LOC107932508 – Beta-galactosidase in Gossypium hirsutum

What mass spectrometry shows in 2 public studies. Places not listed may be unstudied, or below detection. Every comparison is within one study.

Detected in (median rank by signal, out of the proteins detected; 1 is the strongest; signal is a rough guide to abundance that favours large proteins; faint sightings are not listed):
- mature pollen | #96 of 4400 (1 study)
- pollen | #43 of 810 (1 study)
- pollen, binucleate microspore stage | #350 of 4500 (1 study)
- pollen, uninucleate microspore stage | #670 of 4400 (1 study)
- pollen, tetrad stage | #2500 of 4400 (1 study)